# Cavia porcellus Gnb1 Beta-transducin [A9LS48]

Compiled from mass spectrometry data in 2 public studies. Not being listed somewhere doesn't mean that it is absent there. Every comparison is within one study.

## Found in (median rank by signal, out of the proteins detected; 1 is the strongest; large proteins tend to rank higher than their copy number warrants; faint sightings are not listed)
- retina  no. 100 of 6600 (1 study)
- cochlea  no. 100 of 1300 (1 study)
- sclera  no. 600 of 6100 (1 study)
- choroid  no. 1300 of 6700 (1 study)